Title: Rattus norvegicus Sod3 (Extracellular superoxide dismutase [Cu-Zn])

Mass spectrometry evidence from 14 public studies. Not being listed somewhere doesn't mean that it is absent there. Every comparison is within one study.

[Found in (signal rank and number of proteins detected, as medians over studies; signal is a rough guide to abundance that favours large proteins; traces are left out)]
cerebrospinal fluid  rank 73 of 730 (2 studies, 64 to 82)
blood serum  rank 270 of 660 (2 studies, 72 to 480)
urine  rank 650 of 1900 (1 study)
C6 cells  rank 810 of 1300 (1 study)
kidney  rank 2100 of 5400 (2 studies, 1900 to 2200)
heart  rank 3000 of 6400 (3 studies, 1400 to 4400)
left atrium  rank 2900 of 5600 (1 study)
right atrium  rank 3000 of 5700 (1 study)
left ventricle  rank 3300 of 5400 (1 study)
neurointermediate lobe of pituitary  rank 4600 of 6800 (1 study)
bone marrow mesenchymal stromal cells  rank 4800 of 7300 (1 study)

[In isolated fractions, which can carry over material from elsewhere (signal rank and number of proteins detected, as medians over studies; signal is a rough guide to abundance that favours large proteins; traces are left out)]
C6 cells, culture medium  rank 19 of 630 (1 study)
C6 cells, extracellular vesicles  rank 35 of 140 (1 study)

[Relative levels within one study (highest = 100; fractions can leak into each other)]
microvascular fragment spheroids 100, tumor cell spheroids 31

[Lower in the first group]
angiotumoroid (tumor cells plus microvascular fragments) vs tumor cell spheroid — angiotumoroids of primary rat breast tumor cells co-cultured with adipose-derived microvascular fragments in low-attachment culture vs spheroids of primary rat breast tumor cells grown in low-attachment culture — quantified only in Tumor spheroid (n=4)
angiotumoroid (tumor cells plus microvascular fragments) vs microvascular fragment spheroid — angiotumoroids of primary rat breast tumor cells co-cultured with adipose-derived microvascular fragments in low-attachment culture vs spheroids of rat adipose-derived microvascular fragments grown in low-attachment culture — quantified only in MVF spheroid (n=4)
Walker 256 tumour-bearing vs healthy control, both sedentary — blood serum of adult rats — 3x (n=5)
trained Walker 256 tumour-bearing vs healthy sedentary control — blood serum of adult rats — 2.3x (n=5)

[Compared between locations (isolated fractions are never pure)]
right atrium vs right ventricle — heart tissue of rats — 2.8x higher (n=3)